rsbRC (RsbT co-antagonist protein RsbRC), Bacillus subtilis [O31856]

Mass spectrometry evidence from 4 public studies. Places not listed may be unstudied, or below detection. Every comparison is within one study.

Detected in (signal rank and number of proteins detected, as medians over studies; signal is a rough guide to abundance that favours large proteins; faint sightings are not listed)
• cultured cells	#1100 of 1600 (3 studies, 1000 to 1300)
• pellicle biofilm	#1400 of 2500 (1 study)

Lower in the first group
• 3% ethanol (60 min) vs untreated — Bacillus subtilis PY79 wild-type cells — 2.9× (n=3)
• stressosome component deletion vs wild type, untreated — Bacillus subtilis PY79 cells with clean deletion of rsbRA-rsbS and all other stressosome components vs Bacillus subtilis PY79 wild-type cells — quantified only in WT untreated (n=3)
• rsbRA and rsbS stop codons with other stressosome component deletions vs wild type, untreated — Bacillus subtilis PY79 cells with stop codons in rsbRA and rsbS and deletion of other stressosome components vs Bacillus subtilis PY79 wild-type cells — quantified only in WT untreated (n=3)
• ymcA deletion vs wild type, late exponential phase — Bacillus subtilis 168 cells grown in LB — 1.6× (n=4)